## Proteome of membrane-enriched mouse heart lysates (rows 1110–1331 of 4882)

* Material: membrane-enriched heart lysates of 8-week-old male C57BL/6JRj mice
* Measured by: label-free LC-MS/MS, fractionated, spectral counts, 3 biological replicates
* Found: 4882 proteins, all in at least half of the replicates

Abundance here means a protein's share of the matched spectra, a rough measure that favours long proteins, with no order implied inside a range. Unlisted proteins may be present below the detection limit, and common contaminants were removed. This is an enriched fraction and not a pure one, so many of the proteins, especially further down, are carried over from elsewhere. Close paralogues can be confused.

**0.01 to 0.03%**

| gene | protein |
| --- | --- |
| Abhd16a | Phosphatidylserine lipase ABHD16A |
| Acp6 | Lysophosphatidic acid phosphatase type 6 |
| Acta1 | Actin, alpha skeletal muscle |
| Actr1a | Alpha-centractin |
| Add3 | Gamma-adducin |
| Adipoq | Adiponectin |
| Afdn | Afadin |
| Ahsa1 | Activator of 90 kDa heat shock protein ATPase homolog 1 |
| Akr1a1 | Aldo-keto reductase family 1 member A1 |
| Ampd3 | AMP deaminase 3 |
| Ap1b1 | AP-1 complex subunit beta-1 |
| Ap2m1 | AP-2 complex subunit mu |
| Apeh | Acylamino-acid-releasing enzyme |
| Apip | Methylthioribulose-1-phosphate dehydratase |
| Apob | Apolipoprotein B-100 |
| Arfgef2 | Brefeldin A-inhibited guanine nucleotide-exchange protein 2 |
| Arhgef12 | Rho guanine nucleotide exchange factor 12 |
| Arl6ip5 | PRA1 family protein 3 |
| As3mt | Arsenite methyltransferase |
| Aspn | Asporin |
| Atp2b4 | Plasma membrane calcium-transporting ATPase 4 |
| Atp6v1b2 | V-type proton ATPase subunit B, brain isoform |
| Bag2 | BAG family molecular chaperone regulator 2 |
| Baz1b | Tyrosine-protein kinase BAZ1B |
| Bckdk | Branched-chain alpha-ketoacid dehydrogenase kinase |
| Bzw2 | eIF5-mimic protein 1 |
| Ca1 | Carbonic anhydrase 1 |
| Cacna1c | Voltage-dependent L-type calcium channel subunit alpha-1C |
| Cacnb2 | Voltage-dependent L-type calcium channel subunit beta-2 |
| Cast | Calpastatin |
| Cavin3 | Caveolae-associated protein 3 |
| Cbr2 | Carbonyl reductase [NADPH] 2 |
| Ccdc127 | Coiled-coil domain-containing protein 127 |
| Cdh5 | Cadherin-5 |
| Clasp2 | CLIP-associating protein 2 |
| Clic5 | Chloride intracellular channel protein 5 |
| Clpx | ATP-dependent clpX-like chaperone, mitochondrial |
| Cmbl | Carboxymethylenebutenolidase homolog |
| Cmpk2 | UMP-CMP kinase 2, mitochondrial |
| Col15a1 | Collagen alpha-1(XV) chain |
| Cope | Coatomer subunit epsilon |
| Csrp1 | Cysteine and glycine-rich protein 1 |
| Cul1 | Cullin-1 |
| Cul3 | Cullin-3 |
| Cul4a | Cullin-4A |
| Cyb5a | Cytochrome b5 |
| Dap3 | Small ribosomal subunit protein mS29 |
| Ddx17 | Probable ATP-dependent RNA helicase DDX17 |
| Ddx19a | ATP-dependent RNA helicase DDX19A |
| Ddx6 | Probable ATP-dependent RNA helicase DDX6 |
| Dhrs1 | Dehydrogenase/reductase SDR family member 1 |
| Dnajc3 | DnaJ homolog subfamily C member 3 |
| Dnpep | Aspartyl aminopeptidase |
| Dpp3 | Dipeptidyl peptidase 3 |
| Dusp3 | Dual specificity protein phosphatase 3 |
| Eif2s3x | Eukaryotic translation initiation factor 2 subunit 3, X-linked |
| Eif3d | Eukaryotic translation initiation factor 3 subunit D |
| Eif3h | Eukaryotic translation initiation factor 3 subunit H |
| Eif3l | Eukaryotic translation initiation factor 3 subunit L |
| Eif4a2 | Eukaryotic initiation factor 4A-II |
| Elavl1 | ELAV-like protein 1 |
| Emd | Emerin |
| Eml2 | Echinoderm microtubule-associated protein-like 2 |
| Eng | Endoglin |
| Epb41l3 | Band 4.1-like protein 3 |
| Ethe1 | Persulfide dioxygenase ETHE1, mitochondrial |
| Fam114a2 | Protein FAM114A2 |
| FAM120A | Constitutive coactivator of PPAR-gamma-like protein 1 |
| Fblim1 | Filamin-binding LIM protein 1 |
| Flad1 | FAD synthase |
| Fn1 | Fibronectin |
| G3bp1 | Ras GTPase-activating protein-binding protein 1 |
| G3bp2 | Ras GTPase-activating protein-binding protein 2 |
| Galnt2 | Polypeptide N-acetylgalactosaminyltransferase 2 |
| Glrx3 | Glutaredoxin-3 |
| Gna11 | Guanine nucleotide-binding protein subunit alpha-11 |
| Gnao1 | Guanine nucleotide-binding protein G(o) subunit alpha |
| Gpt | Alanine aminotransferase 1 |
| Gpx4 | Phospholipid hydroperoxide glutathione peroxidase GPX4 |
| Gtf2i | General transcription factor II-I |
| Gvin1 | Interferon-induced very large GTPase 1 |
| H1-4 | Histone H1.4 |
| H2-Q10 | H-2 class I histocompatibility antigen, Q10 alpha chain |
| Hagh | Hydroxyacylglutathione hydrolase, mitochondrial |
| Hars1 | Histidine--tRNA ligase, cytoplasmic |
| Hectd1 | E3 ubiquitin-protein ligase HECTD1 |
| Hook3 | Protein Hook homolog 3 |
| Hspb2 | Heat shock protein beta-2 |
| Hspb7 | Heat shock protein beta-7 |
| Iars1 | Isoleucine--tRNA ligase, cytoplasmic |
| Iba57 | Iron-sulfur cluster assembly factor IBA57, mitochondrial |
| Ide | Insulin-degrading enzyme |
| Ilf3 | Interleukin enhancer-binding factor 3 |
| Impa1 | Inositol monophosphatase 1 |
| Insr | Insulin receptor |
| Itga5 | Integrin alpha-5 |
| Itih1 | Inter-alpha-trypsin inhibitor heavy chain H1 |
| Itih2 | Inter-alpha-trypsin inhibitor heavy chain H2 |
| Kank2 | KN motif and ankyrin repeat domain-containing protein 2 |
| Kpna3 | Importin subunit alpha-4 |
| Lipe | Hormone-sensitive lipase |
| Lyn | Tyrosine-protein kinase Lyn |
| Map7d1 | MAP7 domain-containing protein 1 |
| Mcee | Methylmalonyl-CoA epimerase, mitochondrial |
| Mcur1 | Mitochondrial calcium uniporter regulator 1 |
| Mdp1 | Magnesium-dependent phosphatase 1 |
| Mecp2 | Methyl-CpG-binding protein 2 |
| Metap2 | Methionine aminopeptidase 2 |
| Mia2 | Melanoma inhibitory activity protein 2 |
| Mlec | Malectin |
| Mmaa | Methylmalonic aciduria type A homolog, mitochondrial |
| Mpv17 | Mitochondrial inner membrane protein Mpv17 |
| Mrpl10 | Large ribosomal subunit protein uL10m |
| Mrpl16 | Large ribosomal subunit protein uL16m |
| Mrpl22 | Large ribosomal subunit protein uL22m |
| Mrpl39 | Large ribosomal subunit protein mL39 |
| Mrpl4 | Large ribosomal subunit protein uL4m |
| Mrpl9 | Large ribosomal subunit protein bL9m |
| Mrps27 | Small ribosomal subunit protein mS27 |
| Mrps31 | Small ribosomal subunit protein mS31 |
| Mtatp8 | ATP synthase F(0) complex subunit 8 |
| Mtdh | Protein LYRIC |
| Mtfr1l | Mitochondrial fission regulator 1-like |
| Mtnd4 | NADH-ubiquinone oxidoreductase chain 4 |
| Mtus2 | Microtubule-associated tumor suppressor candidate 2 homolog |
| Mul1 | Mitochondrial ubiquitin ligase activator of NFKB 1 |
| Mybbp1a | Myb-binding protein 1A |
| Ndufa3 | NADH dehydrogenase [ubiquinone] 1 alpha subcomplex subunit 3 |
| Ndufaf3 | NADH dehydrogenase [ubiquinone] 1 alpha subcomplex assembly factor 3 |
| Nos3 | Nitric oxide synthase 3 |
| Npepl1 | Probable aminopeptidase NPEPL1 |
| Nppa | Natriuretic peptides A |
| Nqo2 | Ribosyldihydronicotinamide dehydrogenase [quinone] |
| Nrp1 | Neuropilin-1 |
| Nsfl1c | NSFL1 cofactor p47 |
| Nup93 | Nuclear pore complex protein Nup93 |
| Ogn | Mimecan |
| Ola1 | Obg-like ATPase 1 |
| Palm | Paralemmin-1 |
| Parp1 | Poly [ADP-ribose] polymerase 1 |
| Pcbp2 | Poly(rC)-binding protein 2 |
| Pgp | Glycerol-3-phosphate phosphatase |
| Phldb1 | Pleckstrin homology-like domain family B member 1 |
| Picalm | Phosphatidylinositol-binding clathrin assembly protein |
| Pls3 | Plastin-3 |
| Ppm1a | Protein phosphatase 1A |
| Ppox | Protoporphyrinogen oxidase |
| Ppp2ca | Serine/threonine-protein phosphatase 2A catalytic subunit alpha isoform |
| Ppp3ca | Protein phosphatase 3 catalytic subunit alpha |
| Preb | Guanine nucleotide-exchange factor SEC12 |
| Psma1 | Proteasome subunit alpha type-1 |
| Psma2 | Proteasome subunit alpha type-2 |
| Psma6 | Proteasome subunit alpha type-6 |
| Psmb1 | Proteasome subunit beta type-1 |
| Psmb5 | Proteasome subunit beta type-5 |
| Psmd7 | 26S proteasome non-ATPase regulatory subunit 7 |
| Ptgr2 | Prostaglandin reductase 2 |
| Rab12 | Ras-related protein Rab-12 |
| Rala | Ras-related protein Ral-A |
| Ranbp2 | E3 SUMO-protein ligase RanBP2 |
| Rap1b | Ras-related protein Rap-1b |
| Rbm39 | RNA-binding protein 39 |
| Rdh14 | Retinol dehydrogenase 14 |
| Rpl13a | Large ribosomal subunit protein uL13 |
| Rpl14 | Large ribosomal subunit protein eL14 |
| Rpl23a | Large ribosomal subunit protein uL23 |
| Rpl3 | Large ribosomal subunit protein uL3 |
| Rps12 | Small ribosomal subunit protein eS12 |
| Rps16 | Small ribosomal subunit protein uS9 |
| Rps18 | Small ribosomal subunit protein uS13 |
| Rps19 | Small ribosomal subunit protein eS19 |
| Rps6 | Small ribosomal subunit protein eS6 |
| RTRAF | RNA transcription, translation and transport factor protein |
| Ruvbl2 | RuvB-like 2 |
| Safb | Scaffold attachment factor B1 |
| Sar1a | Small COPII coat GTPase SAR1A |
| Sars1 | Serine--tRNA ligase, cytoplasmic |
| Scarb2 | Lysosome membrane protein 2 |
| Scfd1 | Sec1 family domain-containing protein 1 |
| Scrn2 | Secernin-2 |
| Sec23ip | SEC23-interacting protein |
| Sec63 | Translocation protein SEC63 homolog |
| Septin11 | Septin-11 |
| Septin7 | Septin-7 |
| Septin9 | Septin-9 |
| Serpina1b | Alpha-1-antitrypsin 1-2 |
| Sfxn3 | Sideroflexin-3 |
| Sh3glb1 | Endophilin-B1 |
| Slc16a1 | Monocarboxylate transporter 1 |
| Smarca5 | SWI/SNF-related matrix-associated actin-dependent regulator of chromatin subfamily A member 5 |
| Smpx | Small muscular protein |
| Snx5 | Sorting nexin-5 |
| Srp54 | Signal recognition particle subunit SRP54 |
| Srpra | Signal recognition particle receptor subunit alpha |
| Stat1 | Signal transducer and activator of transcription 1 |
| Steap4 | Metalloreductase STEAP4 |
| Strn3 | Striatin-3 |
| Stxbp3 | Syntaxin-binding protein 3 |
| Supv3l1 | ATP-dependent RNA helicase SUPV3L1, mitochondrial |
| Tango2 | Transport and Golgi organization 2 homolog |
| Tardbp | TAR DNA-binding protein 43 |
| Tecrl | Trans-2,3-enoyl-CoA reductase-like |
| Timm10b | Mitochondrial import inner membrane translocase subunit Tim10 B |
| Timm13 | Mitochondrial import inner membrane translocase subunit Tim13 |
| Timm23 | Mitochondrial import inner membrane translocase subunit Tim23 |
| Timm8a1 | Mitochondrial import inner membrane translocase subunit Tim8 A |
| Tmx2 | Thioredoxin-related transmembrane protein 2 |
| Tor1aip1 | Torsin-1A-interacting protein 1 |
| Tpr | Nucleoprotein TPR |
| Trim54 | Tripartite motif-containing protein 54 |
| Trip10 | Cdc42-interacting protein 4 |
| Tuba8 | Tubulin alpha-8 chain |
| Tubb1 | Tubulin beta-1 chain |
| Ube2l3 | Ubiquitin-conjugating enzyme E2 L3 |
| Uchl3/Uchl4 | Ubiquitin carboxyl-terminal hydrolase isozyme L3 |
| Ucp1 | Mitochondrial brown fat uncoupling protein 1 |
| Usp15 | Ubiquitin carboxyl-terminal hydrolase 15 |
| Vtn | Vitronectin |
| Wfs1 | Wolframin |
| Ybx1 | Y-box-binding protein 1 |
| Ywhab | 14-3-3 protein beta/alpha |
| Zmpste24 | CAAX prenyl protease 1 homolog |